**Pseudomonas aeruginosa Transcriptional anti-antiactivator ExsC (exsC)**

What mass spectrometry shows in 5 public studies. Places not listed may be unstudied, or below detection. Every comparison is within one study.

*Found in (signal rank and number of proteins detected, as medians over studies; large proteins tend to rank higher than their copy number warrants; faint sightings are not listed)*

  cultured cells [#1900 of 2800 (3 studies, 350 to 1900)]
  cultured cells (Pseudomonas aeruginosa with Pseudomonas phage WCHPA-P1) [#2200 of 3400 (1 study)]

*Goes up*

  Pseudomonas aeruginosa UCBPP-PA14 cells in MOPS minimal medium | nutrient-replete growth vs 48 h nitrogen starvation | quantified only in Nutrient replete (n=4)

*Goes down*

  Pseudomonas aeruginosa clinical isolate LESB58 grown in cation-adjusted Mueller-Hinton broth | hydrogen peroxide (2 h) vs untreated 2 h control | 5.8x (n=4)
  Pseudomonas aeruginosa clinical isolate LESB58 grown in cation-adjusted Mueller-Hinton broth | carbenicillin (4 h) vs untreated 4 h control | 1.5x (n=4)